# SRSF5, Serine and arginine rich splicing factor 5 in Sus scrofa

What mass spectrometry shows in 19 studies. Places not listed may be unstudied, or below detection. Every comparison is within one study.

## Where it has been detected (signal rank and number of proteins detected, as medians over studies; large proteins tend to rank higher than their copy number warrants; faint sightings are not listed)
  distal colon	rank 360 of 3200 (1 study)
  cecum	rank 400 of 3500 (1 study)
  endometrium	rank 660 of 5100 (1 study)
  proximal colon	rank 720 of 3500 (1 study)
  pancreatic ductal organoids	rank 1300 of 8300 (1 study)
  ileum	rank 1000 of 3300 (1 study)
  pituitary gland	rank 1500 of 6400 (1 study)
  IPEC-J2 cells	rank 900 of 2000 (1 study)
  skeletal muscle	rank 1100 of 3000 (1 study)
  granulosa cells	rank 1300 of 3700 (2 studies, 620 to 1900)
  peripheral blood mononuclear cells	rank 1100 of 2800 (1 study)
  IPEC-J2 cells (Sus scrofa with Salmonella enterica)	rank 970 of 2100 (1 study)
  stomach fundus	rank 1100 of 2400 (1 study)
  pancreas	rank 2200 of 6500 (2 studies, 2100 to 2400)
  anterior pituitary cells	rank 2400 of 6400 (1 study)
  breast	rank 1500 of 2200 (1 study)
  liver	rank 2500 of 5600 (1 study)
  lung	rank 2700 of 4600 (1 study)
  longissimus dorsi muscle	rank 3000 of 5100 (1 study)
  right atrium	rank 3200 of 5200 (1 study)
  left ventricle	rank 3300 of 5000 (1 study)
  cerebral cortex	rank 3200 of 4600 (1 study)
  right ventricle	rank 3300 of 5000 (1 study)
  left atrium	rank 3400 of 5200 (1 study)
  lung	rank 3800 of 6100 (1 study)

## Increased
  skeletal muscle (tibialis cranialis) of 3.5-month-old pigs | Duchenne muscular dystrophy model (DMD exon 52 deletion) vs wild type | 1.5-fold (n=3)